## Fam8a1 – Family with sequence similarity 8, member A1, Rattus norvegicus

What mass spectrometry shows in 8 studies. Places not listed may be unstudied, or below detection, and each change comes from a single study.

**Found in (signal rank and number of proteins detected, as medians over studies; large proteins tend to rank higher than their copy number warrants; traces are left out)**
- cultured neuronal cells  no. 3100 of 6300 (1 study)
- INS-1E cells  no. 4300 of 10000 (1 study)
- hippocampus  no. 5700 of 8500 (2 studies, 5300 to 6100)

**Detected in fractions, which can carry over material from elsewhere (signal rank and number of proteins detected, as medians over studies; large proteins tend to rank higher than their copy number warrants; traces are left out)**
- INS-1E cells, membranes  no. 2100 of 9300 (1 study)

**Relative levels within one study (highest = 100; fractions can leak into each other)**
- fractions of INS-1E cells: membranes 100, whole 33, nucleus 27

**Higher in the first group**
- bile acid diet (1% w/w, 10 days) vs control diet, in colonic epithelial cells isolated from male Wistar Munich rats: 1.4-fold (n=5)

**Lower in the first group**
- thapsigargin 200 nM (24 h) vs untreated, in rat INS-1E insulinoma cells: 1.4-fold (n=2)
- 3 days of differentiation vs undifferentiated myoblasts, in membrane-enriched fraction of rat L6 myoblast cell line differentiated into myotubes: 1.3-fold (n=3)
- 7-day myotubes vs undifferentiated myoblasts, in membrane-enriched fraction of rat L6 myoblast cell line differentiated into myotubes: 1.9-fold (n=3)

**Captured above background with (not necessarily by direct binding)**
- UV crosslinking vs no UV, after pacSph labelling, in streptavidin pull-downs of pacSph-labelled sphingolipid-protein complexes from Sgpl1-knockout rat Ins1E cells: 9.7-fold (n=4, technical repeats)

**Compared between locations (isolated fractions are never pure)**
- membrane fraction vs total lysate, in Rattus norvegicus INS-1E cells: 2.4-fold higher (n=3)